**PCCA, Uncharacterized protein, Gallus gallus**

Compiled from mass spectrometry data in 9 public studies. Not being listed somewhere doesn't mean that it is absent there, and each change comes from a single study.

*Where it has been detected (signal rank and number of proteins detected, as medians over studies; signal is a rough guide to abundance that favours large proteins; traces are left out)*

  liver [no. 540 of 3300 (2 studies, 400 to 680)]
  midbrain [no. 740 of 5800 (1 study)]
  skeletal muscle [no. 370 of 1000 (1 study)]
  bursa of Fabricius (Gallus gallus with Reticuloendotheliosis virus) [no. 1200 of 5600 (1 study)]
  brain [no. 1600 of 6300 (1 study)]
  chondrogenic micromass culture [no. 1600 of 5900 (1 study)]
  DT40 cells [no. 1600 of 5100 (2 studies, 1000 to 2100)]

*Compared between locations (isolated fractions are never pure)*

  migrasomes (trypsin) vs cell body, in Gallus gallus embryo cells: 1.9-fold higher (n=2)